## Proteins in serum-free conditioned medium of unirradiated human MCF-7 breast cancer cells (1 to 194 of 582)

MCF-7 is an oestrogen receptor-positive human breast cancer cell line. Here the cells were washed, moved to serum-free medium for two hours and then left unirradiated (0 Gy) as the control in a radiation study. The conditioned medium was collected 24 hours later, cleared of dead cells and debris by centrifugation, and concentrated by ultrafiltration before analysis.

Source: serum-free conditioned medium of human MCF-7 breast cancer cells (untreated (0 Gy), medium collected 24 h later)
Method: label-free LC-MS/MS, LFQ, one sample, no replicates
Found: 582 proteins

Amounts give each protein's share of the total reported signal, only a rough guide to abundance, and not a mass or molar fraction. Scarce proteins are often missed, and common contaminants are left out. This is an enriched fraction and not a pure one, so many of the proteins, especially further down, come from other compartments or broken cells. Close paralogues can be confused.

| Symbol | Accession | Protein name | Amount (%) | Known location |
| --- | --- | --- | --- | --- |
| KRT8 | P05787 | Keratin, type II cytoskeletal 8 | 17 | cytoplasm and nucleus |
| MIF | P14174 | Macrophage migration inhibitory factor | 5.2 | secreted and cytoplasm |
| CALM3/CALM2/CALM1 | P0DP25 | Calmodulin-3 | 3.9 | cytoplasm and cytoskeleton |
| KRT18 | P05783 | Keratin, type I cytoskeletal 18 | 3.4 | nucleus and cytoplasm |
| YWHAZ | P63104 | 14-3-3 protein zeta/delta | 3.2 | cytoplasm and melanosome |
| PFN1 | P07737 | Profilin-1 | 2.1 | cytoplasm and cytoskeleton |
| ACTB | P60709 | Actin, cytoplasmic 1 | 1.8 | cytoplasm and cytoskeleton |
| MDH2 | P40926 | Malate dehydrogenase, mitochondrial | 1.4 | mitochondrion |
| PGAM1 | P18669 | Phosphoglycerate mutase 1 | 1.4 |  |
| FBP1 | P09467 | Fructose-1,6-bisphosphatase 1 | 1.3 |  |
| TPI1 | P60174 | Triosephosphate isomerase | 1.3 | cytoplasm |
| ENO1 | P06733 | Alpha-enolase | 1.2 | cytoplasm and cell membrane |
| ALDOA | P04075 | Fructose-bisphosphate aldolase A | 1.2 | cytoplasm and myofibril |
| SOD1 | P00441 | Superoxide dismutase [Cu-Zn] | 1.1 | cytoplasm and nucleus |
| TMSB4X | P62328 | Thymosin beta-4 | 1 | cytoplasm and cytoskeleton |
| HSPA8 | P11142 | Heat shock cognate 71 kDa protein | 1 | cytoplasm and melanosome |
| MDH1 | P40925 | Malate dehydrogenase, cytoplasmic | 0.91 | cytoplasm and cytosol |
| PPIA | P62937 | Peptidyl-prolyl cis-trans isomerase A | 0.91 | cytoplasm and secreted |
| TFF1 | P04155 | Trefoil factor 1 | 0.91 | secreted |
| LDHA | P00338 | L-lactate dehydrogenase A chain | 0.89 | cytoplasm |
| GPI | P06744 | Glucose-6-phosphate isomerase | 0.86 | cytoplasm and secreted |
| KRT19 | P08727 | Keratin, type I cytoskeletal 19 | 0.78 |  |
| PEBP1 | P30086 | Phosphatidylethanolamine-binding protein 1 | 0.77 | cytoplasm |
| YWHAG | P61981 | 14-3-3 protein gamma | 0.76 | cytoplasm and cytosol |
| HSPA1A/HSPA1B | P0DMV8 | Heat shock 70 kDa protein 1A | 0.68 | cytoplasm and nucleus |
| PRDX1 | Q06830 | Peroxiredoxin-1 | 0.62 | cytoplasm and melanosome |
| DUT | P33316 | Deoxyuridine 5'-triphosphate nucleotidohydrolase, mitochondrial | 0.58 | nucleus and mitochondrion |
| NME2/NME2P1 | P22392 | Nucleoside diphosphate kinase B | 0.58 | cytoplasm and cell projection |
| YWHAE | P62258 | 14-3-3 protein epsilon | 0.56 | nucleus and cytoplasm |
| CLSTN1 | O94985 | Calsyntenin-1 | 0.56 | postsynaptic cell membrane and endoplasmic reticulum |
| CST3 | P01034 | Cystatin-C | 0.55 | secreted |
| GDI2 | P50395 | Rab GDP dissociation inhibitor beta | 0.52 | cytoplasm and membrane |
| SUMO2 | P61956 | Small ubiquitin-related modifier 2 | 0.51 | nucleus and pml body |
| PPIB | P23284 | Peptidyl-prolyl cis-trans isomerase B | 0.5 | virion and endoplasmic reticulum |
| EIF5A/EIF5AL1/EIF5A2 | P63241 | Eukaryotic translation initiation factor 5A-1 | 0.49 | cytoplasm and nucleus |
| ARHGDIA | P52565 | Rho GDP-dissociation inhibitor 1 | 0.49 | cytoplasm |
| TKT | P29401 | Transketolase | 0.48 |  |
| ACTN4 | O43707 | Alpha-actinin-4 | 0.44 | nucleus and cytoplasm |
| DCTPP1 | Q9H773 | dCTP pyrophosphatase 1 | 0.42 | mitochondrion and nucleus |
| HSPB1 | P04792 | Heat shock protein beta-1 | 0.41 | cytoplasm and nucleus |
| TXNDC17 | Q9BRA2 | Thioredoxin domain-containing protein 17 | 0.38 | cytoplasm |
| UBC/UBB/RPS27A/… | P0CG48 | Polyubiquitin-C | 0.37 | cytoplasm and nucleus |
| B2M | P61769 | Beta-2-microglobulin | 0.37 | secreted and cell surface |
| TMSB10 | P63313 | Thymosin beta-10 | 0.36 | cytoplasm and cytoskeleton |
| GLO1 | Q04760 | Lactoylglutathione lyase | 0.35 |  |
| ALDOC | P09972 | Fructose-bisphosphate aldolase C | 0.35 |  |
| YWHAB | P31946 | 14-3-3 protein beta/alpha | 0.34 | cytoplasm and melanosome |
| GLOD4 | Q9HC38 | Glyoxalase domain-containing protein 4 | 0.33 | mitochondrion |
| THBS1 | P07996 | Thrombospondin-1 | 0.33 | secreted and cell surface |
| PSMA7 | O14818 | Proteasome subunit alpha type-7 | 0.32 | cytoplasm and nucleus |
| GGCT | O75223 | Gamma-glutamylcyclotransferase | 0.32 |  |
| GRN | P28799 | Progranulin | 0.32 | secreted and lysosome |
| HMGN2 | P05204 | Non-histone chromosomal protein HMG-17 | 0.31 | nucleus and cytoplasm |
| CFL1 | P23528 | Cofilin-1 | 0.31 | nucleus and cytoplasm |
| PTMA | P06454 | Prothymosin alpha | 0.31 | nucleus |
| HSPA4 | P34932 | Heat shock 70 kDa protein 4 | 0.31 | cytoplasm |
| CTSD | P07339 | Cathepsin D | 0.3 | lysosome and melanosome |
| UBE2L3/UBE2L5 | P68036 | Ubiquitin-conjugating enzyme E2 L3 | 0.3 | nucleus and cytoplasm |
| RCC2 | Q9P258 | Protein RCC2 | 0.3 | nucleus and nucleolus |
| CANX | P27824 | Calnexin | 0.3 | endoplasmic reticulum and mitochondrion |
| TXN | P10599 | Thioredoxin | 0.3 | nucleus and cytoplasm |
| JPT1 | Q9UK76 | Jupiter microtubule associated homolog 1 | 0.3 | nucleus and cytoplasm |
| FABP5 | Q01469 | Fatty acid-binding protein 5 | 0.29 | cytoplasm and nucleus |
| HSPD1 | P10809 | 60 kDa heat shock protein, mitochondrial | 0.29 | mitochondrion |
| TPM4 | P67936 | Tropomyosin alpha-4 chain | 0.29 | cytoplasm and cytoskeleton |
| PNP | P00491 | Purine nucleoside phosphorylase | 0.28 | cytoplasm |
| TUBA1B/TUBA4A | P68363 | Tubulin alpha-1B chain | 0.28 | cytoplasm and cytoskeleton |
| FREM2 | Q5SZK8 | FRAS1-related extracellular matrix protein 2 | 0.27 | cell membrane |
| CSTB | P04080 | Cystatin-B | 0.27 | cytoplasm and nucleus |
| PARK7 | Q99497 | Parkinson disease protein 7 | 0.25 | cell membrane and cytoplasm |
| NEDD8 | Q15843 | Ubiquitin-like protein NEDD8 | 0.25 | nucleus |
| HSPE1 | P61604 | 10 kDa heat shock protein, mitochondrial | 0.25 | mitochondrion |
| G6PD | P11413 | Glucose-6-phosphate 1-dehydrogenase | 0.24 | cytoplasm and cytosol |
| HSP90AA1 | P07900 | Heat shock protein HSP 90-alpha | 0.24 | nucleus and cytoplasm |
| VCP | P55072 | Transitional endoplasmic reticulum ATPase | 0.24 | cytoplasm and cytosol |
| GAPDH | P04406 | Glyceraldehyde-3-phosphate dehydrogenase | 0.24 | cytoplasm and cytosol |
| FASN | P49327 | Fatty acid synthase | 0.24 | cytoplasm and melanosome |
| DBI | P07108 | Acyl-CoA-binding protein | 0.23 | endoplasmic reticulum and Golgi |
| DPP3 | Q9NY33 | Dipeptidyl peptidase 3 | 0.22 | cytoplasm and cytosol |
| RAB11A/RAB11B | P62491 | Ras-related protein Rab-11A | 0.22 | cell membrane and endosome membrane |
| GSS | P48637 | Glutathione synthetase | 0.22 |  |
| PGK1 | P00558 | Phosphoglycerate kinase 1 | 0.22 | cytoplasm and cytosol |
| EZR | P15311 | Ezrin | 0.21 | apical cell membrane and cell projection |
| BOLA2 | Q9H3K6 | BolA-like protein 2 | 0.21 | cytoplasm and nucleus |
| NME1 | P15531 | Nucleoside diphosphate kinase A | 0.2 | cytoplasm and nucleus |
| SFN | P31947 | 14-3-3 protein sigma | 0.2 | cytoplasm and nucleus |
| HPRT1 | P00492 | Hypoxanthine-guanine phosphoribosyltransferase | 0.2 | cytoplasm |
| PDIA3 | P30101 | Protein disulfide-isomerase A3 | 0.2 | endoplasmic reticulum and melanosome |
| GSR | P00390 | Glutathione reductase, mitochondrial | 0.2 | mitochondrion and cytoplasm |
| PLS3 | P13797 | Plastin-3 | 0.19 | cytoplasm |
| TBCA | O75347 | Tubulin-specific chaperone A | 0.19 | cytoplasm and cytoskeleton |
| CACYBP | Q9HB71 | Calcyclin-binding protein | 0.18 | nucleus and cytoplasm |
| CTSL | P07711 | Procathepsin L | 0.18 | lysosome and apical cell membrane |
| PTPA | Q15257 | Serine/threonine-protein phosphatase 2A activator | 0.18 | cytoplasm and nucleus |
| PSMB2 | P49721 | Proteasome subunit beta type-2 | 0.18 | cytoplasm and nucleus |
| RBBP4 | Q09028 | Histone-binding protein RBBP4 | 0.18 | nucleus and chromosome |
| HNRNPA2B1 | P22626 | Heterogeneous nuclear ribonucleoproteins A2/B1 | 0.18 | nucleus and nucleoplasm |
| TRIM28 | Q13263 | Transcription intermediary factor 1-beta | 0.17 | nucleus |
| SGTA | O43765 | Small glutamine-rich tetratricopeptide repeat-containing protein alpha | 0.17 | cytoplasm and nucleus |
| HSPH1 | Q92598 | Heat shock protein 105 kDa | 0.17 | cytoplasm |
| FLNA | P21333 | Filamin-A | 0.17 | cytoplasm and cell cortex |
| TPT1 | P13693 | Translationally-controlled tumor protein | 0.16 | cytoplasm |
| TFRC | P02786 | Transferrin receptor protein 1 | 0.16 | cell membrane and melanosome |
| LXN | Q9BS40 | Latexin | 0.16 | cytoplasm |
| ERH | P84090 | Enhancer of rudimentary homolog | 0.16 | nucleus |
| GDI1 | P31150 | Rab GDP dissociation inhibitor alpha | 0.16 | cytoplasm and Golgi |
| TXNRD1 | Q16881 | Thioredoxin reductase 1, cytoplasmic | 0.16 | cytoplasm and nucleus |
| TUBB | P07437 | Tubulin beta chain | 0.15 | cytoplasm and cytoskeleton |
| APEX1 | P27695 | DNA repair nuclease/redox regulator APEX1 | 0.15 | nucleus and nucleolus |
| PSMA2 | P25787 | Proteasome subunit alpha type-2 | 0.15 | cytoplasm and nucleus |
| EIF4H | Q15056 | Eukaryotic translation initiation factor 4H | 0.15 | cytoplasm and perinuclear region |
| LTA4H | P09960 | Leukotriene A-4 hydrolase | 0.15 | cytoplasm |
| RBMX/RBMXL1 | P38159 | RNA-binding motif protein, X chromosome | 0.15 | nucleus |
| PSMA3 | P25788 | Proteasome subunit alpha type-3 | 0.14 | cytoplasm and nucleus |
| PLOD3 | O60568 | Multifunctional procollagen lysine hydroxylase and glycosyltransferase LH3 | 0.14 | rough endoplasmic reticulum and endoplasmic reticulum |
| GLUD1/GLUD2 | P00367 | Glutamate dehydrogenase 1, mitochondrial | 0.14 | mitochondrion and endoplasmic reticulum |
| S100A11 | P31949 | Protein S100-A11 | 0.14 | cytoplasm and nucleus |
| MTPN | P58546 | Myotrophin | 0.14 | cytoplasm and nucleus |
| NUCB1 | Q02818 | Nucleobindin-1 | 0.14 | Golgi and cytoplasm |
| UBE2V1 | Q13404 | Ubiquitin-conjugating enzyme E2 variant 1 | 0.14 | nucleus |
| ISOC1 | Q96CN7 | Isochorismatase domain-containing protein 1 | 0.14 |  |
| ALYREF | Q86V81 | THO complex subunit 4 | 0.13 | nucleus and cytoplasm |
| UBE2I | P63279 | SUMO-conjugating enzyme UBC9 | 0.13 | nucleus and cytoplasm |
| PSMA6 | P60900 | Proteasome subunit alpha type-6 | 0.13 | cytoplasm and nucleus |
| PSMB1 | P20618 | Proteasome subunit beta type-1 | 0.13 | cytoplasm and nucleus |
| EEF2 | P13639 | Elongation factor 2 | 0.13 | cytoplasm and nucleus |
| PGLS | O95336 | 6-phosphogluconolactonase | 0.13 | cytoplasm |
| P4HB | P07237 | Protein disulfide-isomerase | 0.13 | endoplasmic reticulum and melanosome |
| DLD | P09622 | Dihydrolipoyl dehydrogenase, mitochondrial | 0.13 | mitochondrion and nucleus |
| EEF1A1/EEF1A1P5 | P68104 | Elongation factor 1-alpha 1 | 0.13 | cytoplasm and nucleus |
| PSMA4 | P25789 | Proteasome subunit alpha type-4 | 0.13 | cytoplasm and nucleus |
| SELENBP1 | Q13228 | Methanethiol oxidase | 0.13 | nucleus and cytoplasm |
| DNASE2 | O00115 | Deoxyribonuclease-2-alpha | 0.12 | lysosome |
| IGFBP4 | P22692 | Insulin-like growth factor-binding protein 4 | 0.12 | secreted |
| UFM1 | P61960 | Ubiquitin-fold modifier 1 | 0.12 | nucleus and cytoplasm |
| PKM | P14618 | Pyruvate kinase PKM | 0.12 | cytoplasm and nucleus |
| STMN1 | P16949 | Stathmin | 0.12 | cytoplasm and cytoskeleton |
| GFRA1 | P56159 | GDNF family receptor alpha-1 | 0.12 | cell membrane and Golgi |
| PSMB6 | P28072 | Proteasome subunit beta type-6 | 0.12 | cytoplasm and nucleus |
| DDB1 | Q16531 | DNA damage-binding protein 1 | 0.12 | cytoplasm and nucleus |
| CTTN | Q14247 | Src substrate cortactin | 0.11 | cytoplasm and cytoskeleton |
| PSMA1 | P25786 | Proteasome subunit alpha type-1 | 0.11 | cytoplasm and nucleus |
| FAHD1 | Q6P587 | Oxaloacetate tautomerase FAHD1, mitochondrial | 0.11 | mitochondrion and cytoplasm |
| PSMB3 | P49720 | Proteasome subunit beta type-3 | 0.11 | cytoplasm and nucleus |
| DDT/DDTL | P30046 | D-dopachrome decarboxylase | 0.11 | cytoplasm |
| CKMT1A | P12532 | Creatine kinase U-type, mitochondrial | 0.11 | mitochondrion |
| RAB7A | P51149 | Ras-related protein Rab-7a | 0.11 | cytoplasmic vesicle and phagosome membrane |
| ADI1 | Q9BV57 | Acireductone dioxygenase | 0.11 | cytoplasm and nucleus |
| RABIF | P47224 | Guanine nucleotide exchange factor MSS4 | 0.11 |  |
| PEPD | P12955 | Xaa-Pro dipeptidase | 0.1 |  |
| LSM3 | P62310 | U6 snRNA-associated Sm-like protein LSm3 | 0.1 | nucleus |
| ARPC4 | P59998 | Actin-related protein 2/3 complex subunit 4 | 0.1 | cytoplasm and cytoskeleton |
| ECI1 | P42126 | Enoyl-CoA delta isomerase 1, mitochondrial | 0.1 | mitochondrion |
| GNS | P15586 | N-acetylglucosamine-6-sulfatase | 0.1 | lysosome |
| DNPEP | Q9ULA0 | Aspartyl aminopeptidase | 0.1 | cytoplasm |
| FH | P07954 | Fumarate hydratase, mitochondrial | 0.1 | mitochondrion and cytoplasm |
| PRDX3 | P30048 | Thioredoxin-dependent peroxide reductase, mitochondrial | 0.1 | mitochondrion and cytoplasm |
| FANCD2 | Q9BXW9 | Fanconi anemia group D2 protein | 0.099 | nucleus |
| PSAP | P07602 | Prosaposin | 0.099 | lysosome and secreted |
| GGH | Q92820 | Gamma-glutamyl hydrolase | 0.099 | secreted and extracellular space |
| ECH1 | Q13011 | Delta(3,5)-Delta(2,4)-dienoyl-CoA isomerase, mitochondrial | 0.099 | mitochondrion and peroxisome |
| TSN | Q15631 | Translin | 0.099 | cytoplasm and nucleus |
| BLMH | Q13867 | Bleomycin hydrolase | 0.096 | cytoplasm and cytoplasmic granule |
| GRPEL1 | Q9HAV7 | GrpE protein homolog 1, mitochondrial | 0.095 | mitochondrion |
| CZIB | Q9NWV4 | CXXC motif containing zinc binding protein | 0.095 |  |
| CDV3 | Q9UKY7 | Protein CDV3 homolog | 0.095 | cytoplasm |
| RPS28 | P62857 | Small ribosomal subunit protein eS28 | 0.094 | cytoplasm and cytosol |
| ERP29 | P30040 | Endoplasmic reticulum resident protein 29 | 0.093 | endoplasmic reticulum and melanosome |
| HDGF | P51858 | Hepatoma-derived growth factor | 0.093 | nucleus and cytoplasm |
| MT2A/MT1X/MT1G | P02795 | Metallothionein-2 | 0.092 |  |
| RNASET2 | O00584 | Ribonuclease T2 | 0.091 | secreted and lysosome |
| GOT2 | P00505 | Aspartate aminotransferase, mitochondrial | 0.09 | mitochondrion and cell membrane |
| CBR1 | P16152 | Carbonyl reductase [NADPH] 1 | 0.09 | cytoplasm |
| SORD | Q00796 | Sorbitol dehydrogenase | 0.089 | mitochondrion and cell projection |
| MAT2A | P31153 | S-adenosylmethionine synthase isoform type-2 | 0.089 |  |
| H2BC18/H2BC14/H2BC9/… | Q5QNW6 | Histone H2B type 2-F | 0.088 | nucleus and chromosome |
| RCN1 | Q15293 | Reticulocalbin-1 | 0.088 | endoplasmic reticulum |
| PSMA5 | P28066 | Proteasome subunit alpha type-5 | 0.088 | cytoplasm and nucleus |
| PRDX2 | P32119 | Peroxiredoxin-2 | 0.087 | cytoplasm |
| CTSB | P07858 | Cathepsin B | 0.087 | lysosome and melanosome |
| PSMB5 | P28074 | Proteasome subunit beta type-5 | 0.087 | cytoplasm and nucleus |
| DPYSL2 | Q16555 | Dihydropyrimidinase-related protein 2 | 0.085 | cytoplasm and cytosol |
| NQO1 | P15559 | NAD(P)H dehydrogenase [quinone] 1 | 0.084 | cytoplasm and cytosol |
| GYG1 | P46976 | Glycogenin-1 | 0.084 | cytoplasm and nucleus |
| S100A13 | Q99584 | Protein S100-A13 | 0.083 | cytoplasm and secreted |
| HNRNPD | Q14103 | Heterogeneous nuclear ribonucleoprotein D0 | 0.079 | nucleus and cytoplasm |
| CLIC1 | O00299 | Chloride intracellular channel protein 1 | 0.078 | nucleus and cytoplasm |
| CALR | P27797 | Calreticulin | 0.078 | endoplasmic reticulum and cytoplasm |
| NHERF1 | O14745 | Na(+)/H(+) exchange regulatory cofactor NHE-RF1 | 0.076 | cytoplasm and apical cell membrane |
| ENO2 | P09104 | Gamma-enolase | 0.075 | cytoplasm and cell membrane |
| PFN2 | P35080 | Profilin-2 | 0.075 | cytoplasm and cytoskeleton |
| STIP1 | P31948 | Stress-induced-phosphoprotein 1 | 0.074 | cytoplasm and nucleus |
| SHISA5 | Q8N114 | Protein shisa-5 | 0.073 | endoplasmic reticulum and nucleus |
| JPT2 | Q9H910 | Jupiter microtubule associated homolog 2 | 0.072 | cytoplasm and nucleus |

The most abundant proteins are mostly cytoplasmic: keratins 8 and 18, calmodulin, 14-3-3 proteins, profilin and glycolytic enzymes. Such proteins usually reach the medium through cell death or leakage rather than classical secretion, so this list is not a pure secretome. Classically secreted proteins also appear, including trefoil factor 1 (an oestrogen-regulated peptide typical of MCF-7 cells), cystatin C and thrombospondin-1. The percentages are each protein's share of the total signal, not absolute amounts.